ARL15 (ADP-ribosylation factor-like protein 15) in Homo sapiens [Q9NXU5]

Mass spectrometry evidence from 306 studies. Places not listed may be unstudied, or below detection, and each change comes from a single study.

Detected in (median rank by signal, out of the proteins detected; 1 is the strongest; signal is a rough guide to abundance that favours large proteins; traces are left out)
  organotypic epidermis	no. 840 of 6700 (1 study)
  skin tumor	no. 970 of 6500 (1 study)
  temporal cortex	no. 920 of 4800 (2 studies, 780 to 1100)
  blood	no. 1200 of 3400 (1 study)
  germinal vesicle oocytes	no. 1600 of 6000 (1 study)
  2-cell embryo	no. 1600 of 6100 (1 study)
  hepatocyte-like cells	no. 1200 of 3300 (1 study)
  myocardium	no. 1600 of 6000 (1 study)
  hepatic progenitor cells	no. 1300 of 3400 (1 study)
  blastocyst	no. 1800 of 5800 (1 study)
  premotor cortex	no. 1500 of 3700 (1 study)
  blood serum	no. 870 of 1300 (1 study)
  microglia	no. 2100 of 7200 (1 study)
  nasal mucosa	no. 1600 of 4000 (1 study)
  IMR-90 cells	no. 2200 of 7500 (1 study)
  middle temporal gyrus	no. 1600 of 3200 (1 study)
  infected red blood cells (Plasmodium falciparum with Homo sapiens)	no. 1300 of 1900 (1 study)
  hippocampus	no. 2000 of 4100 (2 studies, 1800 to 2100)
  skin organoid epidermis	no. 2700 of 7100 (1 study)
  HEL92.1.7 cells	no. 2500 of 5800 (1 study)
  heart	no. 2100 of 4200 (1 study)
  peripheral blood mononuclear cells	no. 2700 of 6600 (1 study)
  induced hepatocytes	no. 2500 of 5900 (1 study)
  high-grade glioma	no. 2200 of 4600 (1 study)
  granulosa cells	no. 2300 of 4600 (2 studies, 2000 to 2500)
  Caco-2 cells	no. 2400 of 4900 (4 studies, 1500 to 3000)
  dermal fibroblasts	no. 2600 of 5900 (3 studies, 2600 to 3500)
  cerebral cortex	no. 2500 of 5500 (5 studies, 1900 to 3200)
  hippocampal graft (Homo sapiens with Mus musculus)	no. 3000 of 7600 (1 study)
  iPSC-derived cardiomyocytes	no. 3200 of 8500 (2 studies, 2900 to 3400)
  sensorimotor cortex	no. 2000 of 3200 (1 study)
  monocyte-derived macrophages	no. 2700 of 5800 (5 studies, 1800 to 3300)
  medulloblastoma tumor	no. 3200 of 8300 (1 study)
  MEG-01 cells	no. 3000 of 7300 (2 studies, 1900 to 4100)
  platelets	no. 2200 of 3800 (2 studies, 2100 to 2200)
  KGN cells	no. 2400 of 4600 (2 studies, 2300 to 2500)
  blood platelets	no. 2000 of 3000 (2 studies, 1300 to 2700)
  brain	no. 2400 of 4700 (3 studies, 1300 to 3700)
  substantia nigra	no. 2500 of 5000 (2 studies, 2100 to 3000)
  K562 cells	no. 2900 of 6500 (16 studies, middle half 2700 to 3600)
  craniopharyngioma	no. 2600 of 5300 (1 study)
  olfactory bulb	no. 1900 of 2700 (1 study)
  iris	no. 1900 of 2800 (1 study)
  prefrontal cortex	no. 3400 of 8500 (1 study)
  iPSC-derived midbrain dopaminergic neurons	no. 3000 of 6800 (2 studies, 2200 to 3900)
  white matter	no. 3100 of 6900 (1 study)
  Caco-2 cells (Homo sapiens with Severe acute respiratory syndrome coronavirus 2)	no. 2900 of 5900 (2 studies, 2900 to 3000)
  colon goblet cells	no. 3100 of 6800 (1 study)
  heart left ventricle	no. 3200 of 6800 (2 studies, 2600 to 3700)
  U2OS cells	no. 3500 of 8100 (4 studies, 1700 to 4400)
  iPSC-derived astrocytes	no. 3300 of 6800 (4 studies, 2100 to 4000)
  frontal cortex	no. 2600 of 4100 (3 studies, 1500 to 4600)
  jejunal enterocytes	no. 3100 of 6200 (1 study)
  skin fibroblasts	no. 3400 of 7300 (2 studies, 2800 to 4100)
  valve interstitial cells	no. 3500 of 7600 (1 study)
  iPSC-derived macrophages	no. 3400 of 7200 (2 studies, 3000 to 3800)
  HEL cells	no. 3000 of 5500 (1 study)
  colorectal tumor	no. 4100 of 10000 (1 study)
  lentoid bodies	no. 3900 of 8700 (1 study)
  left ventricle	no. 3400 of 6700 (2 studies, 3100 to 3700)
  T-REx-293 cells	no. 3900 of 8900 (1 study)
  HMC3 cells	no. 3700 of 8100 (2 studies, 3500 to 4000)
  pancreatic islets	no. 3500 of 6900 (1 study)
  T47D cells	no. 2600 of 3800 (1 study)
  macrophages	no. 2700 of 3900 (1 study)
  A673 cells	no. 3400 of 6300 (1 study)
  fibroblasts	no. 3800 of 7600 (1 study)
  SW480 cells	no. 4000 of 8500 (3 studies, 3700 to 5100)
  Ewing sarcoma cells	no. 3700 of 7300 (1 study)
  AGS cells	no. 3500 of 6500 (2 studies, 1700 to 5400)
  H460 cells	no. 3500 of 6500 (1 study)
  cortical organoids	no. 3400 of 6100 (1 study)
  pancreatic duct-like organoids	no. 2900 of 4200 (1 study)
  keratinocytes	no. 2900 of 4300 (1 study)
  endothelial colony forming cells	no. 4100 of 8300 (1 study)
  ARPE-19 cells	no. 3600 of 6600 (2 studies, 2800 to 4400)
  neural stem cells	no. 4100 of 8400 (2 studies, 3800 to 4400)
  iPSC-derived neurons	no. 3700 of 6900 (3 studies, 2600 to 3800)
  coronary artery endothelial cells	no. 3100 of 4800 (1 study)
  medulloblastoma	no. 4000 of 7700 (2 studies, 3200 to 4800)
  colon organoids	no. 3900 of 7500 (1 study)
  A549 cells	no. 4100 of 8100 (6 studies, 2700 to 6400)
  transplanted colon organoids	no. 3800 of 6700 (1 study)
  Jurkat cells	no. 4200 of 8300 (2 studies)
  SH-SY5Y cells	no. 4400 of 9000 (2 studies)
  thoracic aorta	no. 3900 of 6800 (1 study)
  A549-ACE2 cells (Homo sapiens with Severe acute respiratory syndrome-related coronavirus)	no. 3600 of 5700 (1 study)
  HCT116 cells	no. 3900 of 6700 (5 studies, 3700 to 5500)
  Merkel cell carcinoma xenograft tumor (Homo sapiens with Mus musculus)	no. 4900 of 11000 (1 study)
  liver	no. 4100 of 7500 (2 studies, 3700 to 4500)
  NB1 cells	no. 4400 of 8300 (2 studies)
  breast tumor	no. 3600 of 5700 (2 studies, 2800 to 4400)
  cerebral organoids	no. 4200 of 7500 (3 studies, 4100 to 4500)
  HEK293T cells	no. 4100 of 7200 (13 studies, middle half 3300 to 4700)
  jejunal mucosa	no. 3900 of 6400 (1 study)
  right atrium	no. 3500 of 5200 (1 study)
  adrenal gland	no. 3800 of 6300 (3 studies, 2500 to 4100)
  THP-1 macrophages	no. 3600 of 5500 (1 study)
  Huh7 cells	no. 4400 of 8200 (5 studies, 2800 to 7000)
  neutrophils	no. 3500 of 5000 (1 study)
  NCI-H2030 cells	no. 3900 of 6200 (1 study)
  VCaP cells	no. 4200 of 7100 (1 study)
  kidney cortex	no. 3900 of 6200 (1 study)
  SW1463 cells	no. 4600 of 8600 (1 study)
  N/TERT-1 keratinocytes	no. 4100 of 6900 (1 study)
  iPSC-derived myoblasts	no. 3700 of 5700 (1 study)
  iPSC-derived dopaminergic neurons	no. 4700 of 8800 (1 study)
  bone marrow mesenchymal stromal cells	no. 3800 of 5800 (1 study)
  iPSC-derived neural cells	no. 4500 of 8300 (1 study)
  HepG2 cells	no. 4600 of 8500 (3 studies, 3200 to 6000)
  soleus muscle	no. 3800 of 5800 (1 study)
  HEK293 cells	no. 4400 of 7700 (12 studies, middle half 3700 to 5100)
  synovial fibroblasts	no. 3900 of 6000 (1 study)
  HUVEC	no. 4700 of 8900 (2 studies, 3700 to 5800)
  hepatic stellate cells	no. 4100 of 6400 (1 study)
  urothelial cells (Homo sapiens with BK polyomavirus)	no. 4400 of 7500 (1 study)
  MD55A3 cells	no. 4500 of 7700 (1 study)
  telencephalic organoids	no. 3900 of 5900 (1 study)
  kidney tubulointerstitium	no. 4200 of 6800 (1 study)
  PC-3 cells	no. 4500 of 7600 (3 studies, 3000 to 6300)
  OCI-AML5 cells	no. 3900 of 5900 (1 study)
  breast	no. 4400 of 7300 (1 study)
  interventricular septum	no. 3800 of 5400 (1 study)
  urothelial cells	no. 4500 of 7500 (1 study)
  HT-29 cells	no. 5000 of 9400 (2 studies, 4900 to 5100)
  TT cells	no. 4600 of 8100 (1 study)
  SaOS-2 cells	no. 4300 of 7000 (1 study)
  induced neurons	no. 4500 of 7600 (1 study)
  testis	no. 3900 of 5700 (1 study)
  BT-549 cells	no. 4500 of 7500 (1 study)
  A375 cells	no. 4500 of 7400 (2 studies, 3400 to 5600)
  MCF7 cells	no. 4600 of 7800 (5 studies, 3800 to 5700)
  Flp-In T-REx 293 cells	no. 4800 of 8300 (1 study)
  Calu-3 cells	no. 4500 of 7400 (1 study)
  SW620 cells	no. 4500 of 7200 (1 study)
  HAP1 cells	no. 4600 of 7600 (1 study)
  HUVEC-CS cells	no. 4100 of 5900 (1 study)
  SK-MEL-147 cells	no. 4800 of 8000 (1 study)
  jejunal enteroids	no. 4400 of 6700 (1 study)
  GAMG cells	no. 4400 of 6600 (1 study)
  synovial membrane	no. 4500 of 7000 (1 study)
  cardiac endothelial cells	no. 5000 of 8400 (1 study)
  Calu-3 cells (Homo sapiens with Severe acute respiratory syndrome coronavirus 2)	no. 4700 of 7400 (1 study)
  embryonic stem cells	no. 5000 of 8100 (4 studies, 3400 to 6500)
  glioblastoma	no. 5100 of 8300 (2 studies, 4000 to 6100)
  QBI-293 cells	no. 4700 of 7000 (1 study)
  COR-L24 cells	no. 5200 of 8500 (1 study)
  Ramos cells	no. 4600 of 6600 (1 study)
  NCI-H660 cells	no. 5500 of 9500 (1 study)
  foreskin fibroblasts	no. 4800 of 7200 (1 study)
  KYSE-270 cells	no. 5100 of 8300 (1 study)
  head and neck squamous cell carcinoma tumor	no. 5400 of 9200 (1 study)
  aortic endothelial cells	no. 5300 of 8600 (1 study)
  HFFF2 cells	no. 4700 of 6700 (1 study)
  SK-MEL-2 cells	no. 5100 of 8000 (1 study)
  prostate cancer cells	no. 5600 of 9600 (1 study)
  LPS141 cells	no. 5200 of 8200 (1 study)
  iPSC-derived neuronal cells	no. 5000 of 7600 (1 study)
  retinal pigment epithelium	no. 4900 of 7100 (1 study)
  liver endothelial cells	no. 5300 of 8400 (1 study)
  induced pluripotent stem cells	no. 5200 of 7900 (8 studies, middle half 4800 to 5400)
  leukemic stem/progenitor cells	no. 5200 of 7800 (1 study)
  SK-MEL-28 cells	no. 6200 of 11000 (1 study)
  NALM-6 cells	no. 5400 of 8100 (1 study)
  Flp-In 293 cells	no. 5300 of 7700 (1 study)
  blood outgrowth endothelial cells	no. 5500 of 8300 (1 study)
  PANC-1 cells	no. 5300 of 7800 (1 study)
  lung	no. 5700 of 8800 (3 studies, 3500 to 7100)
  pancreatic tumor	no. 5300 of 7600 (1 study)
  brain endothelial cells	no. 5700 of 8500 (1 study)
  lung endothelial cells	no. 5800 of 8500 (1 study)
  mobilized peripheral blood CD34+ cells	no. 5700 of 8300 (1 study)
  1321N1 cells	no. 6500 of 11000 (1 study)
  HEK293 Flp-In cells	no. 5800 of 8400 (1 study)
  ovarian tumor	no. 6000 of 8900 (1 study)
  HT-1080 cells	no. 5900 of 8500 (2 studies, 5700 to 6000)
  kidney tubular epithelial cells	no. 6100 of 9200 (1 study)
  embryoid bodies	no. 6600 of 9500 (1 study)

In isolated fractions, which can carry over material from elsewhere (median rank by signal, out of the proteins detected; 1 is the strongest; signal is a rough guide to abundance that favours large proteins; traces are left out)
  urine, extracellular vesicles	no. 450 of 2200 (2 studies, 220 to 690)
  Caco-2 cells, membranes	no. 520 of 2600 (1 study)
  K562 cells, mitochondria insoluble fraction	no. 520 of 2700 (1 study)
  Ewing sarcoma xenograft tumors, plasma membrane (Homo sapiens with Mus musculus)	no. 440 of 1800 (1 study)
  SK-N-AS cells, plasma membrane	no. 930 of 4400 (1 study)
  NLF cells, plasma membrane	no. 940 of 4300 (1 study)
  HEK293 cells, mitochondria	no. 1200 of 7000 (2 studies, 1100 to 1400)
  amniotic fluid, extracellular vesicles	no. 870 of 3400 (1 study)
  NB-EBC1 cells, plasma membrane	no. 1100 of 5000 (1 study)
  neuroblastoma xenograft, plasma membrane	no. 1200 of 4400 (1 study)
  NGP cells, plasma membrane	no. 1400 of 5500 (1 study)
  LAPC-4 cells, extracellular vesicles	no. 1500 of 5600 (1 study)
  SH-SY5Y cells, plasma membrane	no. 1300 of 4600 (1 study)

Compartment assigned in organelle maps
  plasma membrane	U2OS cells, Flp-In 293 cells, MRC-5 cells, HFFF2 cells, fibroblasts, NCI-H322 cells, U251 cells, HEK293 cells

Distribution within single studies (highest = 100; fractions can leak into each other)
  thyroid cancer cells 100, biliary tract cancer cell lines 96, central nervous system cancer cell lines 86, bone cancer cell lines 79, down to soft tissue cancer cell lines 18
  BT-549 cells 100, LCC2 cells 85, MCF7 cells 78, SK-BR-3 cells 68, down to HCC70 cells 24
  T47D cells 100, MCF7 cells 89, MDA-MB-157 cells 75, HCC38 cells 63, down to BT-20 cells 28
  SUM185PE cells 100, BT-549 cells 15, MDA-MB-453 cells 13, HCC1599 cells 11, down to HCC2157 cells 9
  HEL92.1.7 cells 100, OCI-AML5 cells 32, OCI-AML2 cells 32, ML-2 cells 30, down to KG-1a cells 14
  BE-13 cells 100, TALL-104 cells 84, 697 cells 81, PEER cells 79, down to MOLT-13 cells 27
  Caco-2 cells membranes 100
  Huh7 cells 100, SNU-182 cells 59, HuH-1 cells 46, SNU-387 cells 39, down to HepG2 cells 9
  K562 cells 100, NCI-H2030 cells 47, MCF7 cells 43, SK-MEL-147 cells 41, down to A431 cells 18
  K562 cells 100, NOMO-1 cells 34, MOLM-16 cells 32

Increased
  6 Gy irradiation (48 h) vs untreated, in PBRM1 knockout cells, in human 1BR3-hTERT immortalized fibroblasts: 1.8x (n=2)
  osteogenic induction for 14 days vs growth medium (day 0), mock control cells, in human ASC/TERT1 adipose-derived mesenchymal stem cells carrying an empty vector: 1.7x (n=3)
  embryoid body differentiation vs undifferentiated stem cells, in embryoid bodies differentiated from human HS980 embryonic stem cells vs human HS980 embryonic stem cells: 1.4x (n=3)
  CSC-enriched spheroids in serum-free 3D culture vs adherent parental cells in serum-containing medium, in human HCT116 colorectal cancer cells: 2.2x (n=3)
  HA-tagged Orf9b expression vs mock, in TOM70 knockdown cells, in human HEK293 cells grown on galactose medium: quantified only in KD Orf9b (n=4)
  LYSET knockout vs wild type, in lysosomes purified from human HEK293T cells: 1.7x (n=3)
  MG132 (from 2 h after infection) vs no MG132, in vaccinia virus infection at 12 h, in human HFFF-TERT fibroblasts: 1.3x (n=3)
  MVA infection with cytosine arabinoside (18 h) vs mock-infected, in human HFFF-TERT telomerase-immortalised foreskin fibroblasts: 1.4x (n=2)
  replicative senescent vs proliferative, in NP-40-insoluble fraction of human IMR90 lung fibroblasts: 1.9x (n=4)
  replicative senescent vs proliferative, both ATP-supplemented, in NP-40-insoluble fraction of human IMR90 lung fibroblasts: 1.7x (n=4)
  induced hepatocytes vs iPSCs, both control, in induced hepatocytes differentiated from human iPSCs in culture vs human induced pluripotent stem cells: 3.9x (n=5)
  day 7 of neuronal induction vs undifferentiated iPSCs, in human iPSC-derived cells carrying doxycycline-inducible NGN2, cultured feeder-free: 1.6x (n=3)
  day 14 of neuronal induction vs undifferentiated iPSCs, in human iPSC-derived cells carrying doxycycline-inducible NGN2, cultured feeder-free: 1.9x (n=3)
  day 17 of differentiation vs day 0, in human induced pluripotent stem cells differentiated into keratinocytes in culture: 3.1x (n=5)
  day 7 of neuronal differentiation vs undifferentiated iPSCs, in human KOLF2.1J iPSCs differentiated into neurons in culture: 1.9x (n=5)
  day 10 of neuronal differentiation vs undifferentiated iPSCs, in human KOLF2.1J iPSCs differentiated into neurons in culture: 1.9x (n=5)
  day 14 of neuronal differentiation vs undifferentiated iPSCs, in human KOLF2.1J iPSCs differentiated into neurons in culture: 2.1x (n=5)
  day 21 of neuronal differentiation vs undifferentiated iPSCs, in human KOLF2.1J iPSCs differentiated into neurons in culture: 2.5x (n=5)
  day 28 of neuronal differentiation vs undifferentiated iPSCs, in human KOLF2.1J iPSCs differentiated into neurons in culture: 2.1x (n=5)
  day 5 vs day 3 of doxycycline-induced NGN3 differentiation, in human NGN3-inducible iPSC-derived neurons (NGN3m line) differentiated in culture: 1.9x (n=3)
  day 9 of differentiation vs day 0 iPSCs, in human Ff-I01 iPSCs differentiated into hepatocyte-like cells in 2D culture: 1.5x (n=3)
  day 11 of differentiation vs day 0 iPSCs, in human Ff-I01 iPSCs differentiated into hepatocyte-like cells in 2D culture: 3.5x (n=3)
  day 13 of differentiation vs day 0 iPSCs, in human Ff-I01 iPSCs differentiated into hepatocyte-like cells in 2D culture: 8.3x (n=3)
  day 17 of differentiation vs day 0 iPSCs, in human Ff-I01 iPSCs differentiated into hepatocyte-like cells in 2D culture: 20x (n=2)
  day 21 of differentiation vs day 0 iPSCs, in human Ff-I01 iPSCs differentiated into hepatocyte-like cells in 2D culture: 8.8x (n=3)
  PMA vs untreated, in SNORD127-inactivated cells, in human K562 cells with SNORD127 gene inactivated: 1.8x (n=3)
  PMA vs untreated, in SNORD98-inactivated cells, in human K562 cells with SNORD98 gene inactivated: 1.7x (n=4)
  PMA vs untreated, in SNORD91A-inactivated cells, in human K562 cells with SNORD91A gene inactivated: 2x (n=4)
  MYLIP knockdown vs non-targeting control, in lysosomes isolated by Lyso-IP from human K562 CRISPRi cells (total lysosomal extract): 1.6x (n=3)
  LIN28A overexpression vs empty vector, in human K562 cells stably transduced with a lentiviral vector: 1.3x (n=3)
  differentiation day 1 (24 h) vs proliferating myoblasts (day -1), in immortalized human KM155C25 skeletal muscle satellite cells: 1.6x (n=3)
  differentiation day 2 (48 h) vs proliferating myoblasts (day -1), in immortalized human KM155C25 skeletal muscle satellite cells: 1.6x (n=3)
  hepatocellular carcinoma tumor vs adjacent non-tumor tissue, in liver tissue from patients with hepatocellular carcinoma: 1.8x (n=124)
  FGF2 (24 h) vs control, in human MCF-7 breast cancer cells: 2x (n=3)
  FGF4 (24 h) vs control, in human MCF-7 breast cancer cells: 2x (n=3)
  STARD7 shRNA knockdown vs control shRNA, in human MCF7 breast cancer cells: 2x (n=3)
  CAF-induced MDSC vs immature dendritic cells, in monocyte-derived myeloid cells from healthy human blood donors: 1.6x (n=3)
  ALKAL2 with lorlatinib vs ALKAL2 alone, 24 h, in human NB1 neuroblastoma cells: 1.3x (n=2)
  RMC-7977 (168 h) vs DMSO, in human PANC-1 pancreatic cancer cells: 2.8x (n=3)
  sotorasib (5 days) vs DMSO, in human pancreatic ductal adenocarcinoma cells: 1.6x (n=3)
  ZNF217 knockout vs wild type, in human RC-K8 lymphoma cell clones: 1.5x (n=4)
  day 3 vs day 0 of neuronal induction, 2D culture, in human ReNcell neural stem cells differentiated into neurons: 1.9x (n=2)
  day 8 vs day 0 of neuronal induction, 2D culture, in human ReNcell neural stem cells differentiated into neurons: 2.2x (n=2)
  day 18 vs day 0 of neuronal induction, 2D culture, in human ReNcell neural stem cells differentiated into neurons: 2.4x (n=2)
  day 3 vs day 0 of neuronal induction, 3D culture, in human ReNcell neural stem cells differentiated into neurons: 1.4x (n=2); this study has 2 more such comparisons
  10 µM TCBPA vs DMSO (8 days), in in vitro differentiated human SGBS adipocytes: 1.6x (n=4)
  10-fold excess cysteine vs complete medium (24 h), in human SKBR3 cells: 3.4x (n=3)
  MZ1-resistant vs parental, in human SUM159 breast cancer cells: 3.8x (n=4)
  MVA infection (12 h) vs mock-infected (12 h), in PMA-differentiated human THP-1 macrophages: 1.3x (n=2)
  2% DMSO vs N2B27 medium without DMSO, in human naive pluripotent stem cells differentiated in 2D culture toward trophectoderm: 2.1x
  prostratin vs untreated, in human U1 promonocytic cells latently infected with HIV-1: 1.6x (n=3)
  Nutlin-3a (24 h) vs DMSO, in parental cells, in human U2OS osteosarcoma cells: 1.5x (n=10)
  DON plus prostratin vs untreated, in human U937 promonocytic cells: 1.3x (n=3)
  etoposide-resistant WERI-ETOR vs parental WERI-RB1, in human WERI-RB1 retinoblastoma cells: 3.6x (n=5)

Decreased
  triple-negative breast tumor vs matched adjacent non-tumor tissue, in surgically resected breast tissue from patients with triple-negative breast cancer: 1.7x (n=9)
  cerebral amyloid angiopathy vs non-demented controls (Braak 0-3), in frontal cortex tissue homogenates from human donors: 1.6x (n=5)
  hypoxia (1% O2, 1 week) vs normoxia (21% O2), in human HEK293 wild-type cells: 1.6x (n=3)
  iPSC 201B7 vs parental dermal fibroblasts, in human induced pluripotent stem cells 201B7 vs human dermal fibroblasts HDF1388 in culture: 3.4x (n=3)
  ATP6V1E1 knockdown vs non-targeting control, in lysosomes isolated by Lyso-IP from human K562 CRISPRi cells (total lysosomal extract): 1.5x (n=3)
  PUM2 siRNA vs non-targeting siRNA, in human KGN granulosa tumor cells: 2x (n=3)
  LNCaP prostate cancer cells vs benign RWPE-1 cells, both in MEM, in human LNCaP prostate cancer cells vs human RWPE-1 benign prostate epithelial cells: 2.9x (n=3)
  CL1-5 cell line vs CL1-0 cell line, in membrane proteins from human lung adenocarcinoma cell lines: 3.3x (n=3)
  tamoxifen-resistant (TAMR) vs parental, both serum-starved and unstimulated, in human MCF7 breast cancer cells: 1.6x (n=3)
  wild-type FLI1 overexpression vs empty vector, in human MEG-01 megakaryoblastic cells: 1.5x (n=4)
  PC3 prostate cancer cells vs benign RWPE-1 cells, both in MEM, in human PC3 prostate cancer cells vs human RWPE-1 benign prostate epithelial cells: 3.8x (n=3)
  KSFM vs MEM culture medium in RWPE-1 cells, in human RWPE-1 benign prostate epithelial cells: 1.7x (n=3)
  CTCF degradation by IAA (24 h) vs untreated, in human SEM B-cell acute lymphoblastic leukemia cells carrying an auxin-inducible degron on CTCF: 1.4x (n=3)
  CTCF degradation by IAA (48 h) vs untreated, in human SEM B-cell acute lymphoblastic leukemia cells carrying an auxin-inducible degron on CTCF: 1.6x (n=3)
  CPSF6 knockdown vs non-silencing control, both at 39 °C, in human U-2 OS osteosarcoma cells: 1.7x (n=4)
  recipients 4 weeks after transplantation vs donors before transplantation, in urine of people in living kidney transplantation: 1.8x (n=23)
  reconditioning with whole blood vs decellularized, in tissue-engineered human veins: 1.3x (n=15)

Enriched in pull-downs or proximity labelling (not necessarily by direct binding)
  RAF1 catalytic domain-TurboID vs GFP-TurboID, both in full medium, in streptavidin pull-downs of biotinylated proteins from human cells with doxycycline-inducible TurboID fusions: 2.1x (n=3)
  RAF1 catalytic domain-TurboID vs GFP-TurboID, both amino acid starved for 30 min, in streptavidin pull-downs of biotinylated proteins from human cells with doxycycline-inducible TurboID fusions: 2.6x (n=3)
  TXNDC15-GFP pull-down vs control IP, in GFP pull-downs from human cultured epithelial cells: quantified only in TXNDC15-GFP IP (n=2)
  HA-miniTurboID-DPP9 S730A pull-down vs cells without bait, both with thapsigargin, in streptavidin pull-downs of biotinylated proteins from human HEK293 DPP9 knockout Flp-In T-REx cells: quantified only in mTB-DPP9 S730A bait (n=2)
  YnPal probe vs palmitic acid control, in NeutrAvidin pull-downs of clicked lipid-probe-labelled proteins from human HEK293T cells: quantified only in YnPal wild type (n=2)
  with hydroxylamine vs without hydroxylamine, in acyl-biotin exchange pull-downs from human HEK293T cells: quantified only in with hydroxylamine (n=2)
  alk-16 labelling vs DMSO, both hydroxylamine eluted, in click chemistry streptavidin pull-downs (hydroxylamine eluted) from human HEK293T cells: quantified only in alk-16 (n=3)

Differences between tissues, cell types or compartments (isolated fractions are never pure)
  density fraction 7 (mitochondria-enriched EVs) vs fraction 4 (endo-lysosomal-enriched EVs), in extracellular vesicles isolated by density gradient from postmortem brain tissue of individuals with Alzheimer's disease: 2.4x lower (n=8)
  membrane/organelle fraction vs cytosol, resting cells, in Homo sapiens CD4+ T cells: 2.6x higher (n=3)
  nucleus vs whole cell input, in human neural stem cells: 1.7x higher (n=4)
  nucleus vs cytosol, in human neural stem cells: 1.8x higher (n=4)
  islets vs exocrine tissue, non-pregnant, in Homo sapiens: 3.2x higher (n=6)

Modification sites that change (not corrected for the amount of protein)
  K157 ubiquitylation (GlyGly on lysine) (Q9NXU5): atrial fibrillation vs sinus rhythm, in left atrial appendage tissue of patients undergoing cardiac valve surgery: 1.5x higher (n=3)